DDX19B – DEAD-box helicase 19B, Sus scrofa

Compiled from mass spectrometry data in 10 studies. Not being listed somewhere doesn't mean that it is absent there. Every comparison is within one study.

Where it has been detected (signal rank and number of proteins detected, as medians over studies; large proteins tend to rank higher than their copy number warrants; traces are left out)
endometrium  #910 of 5100 (1 study)
cecum  #920 of 3500 (1 study)
liver  #1300 of 5600 (1 study)
kidney  #1200 of 3300 (1 study)
stomach pylorus  #1100 of 3000 (1 study)
IPEC-J2 cells  #930 of 2000 (1 study)
proximal colon  #1300 of 3500 (1 study)
lung  #1600 of 4600 (1 study)
duodenum  #1400 of 3500 (1 study)
jejunum  #1500 of 3500 (1 study)
IPEC-J2 cells (Sus scrofa with Salmonella enterica)  #1200 of 2100 (1 study)
lung  #2200 of 6100 (1 study)
artery  #1400 of 2100 (1 study)
distal colon  #2100 of 3200 (1 study)
ileum  #2200 of 3300 (1 study)
longissimus dorsi muscle  #3000 of 5100 (1 study)
pancreatic ductal organoids  #4000 of 8300 (1 study)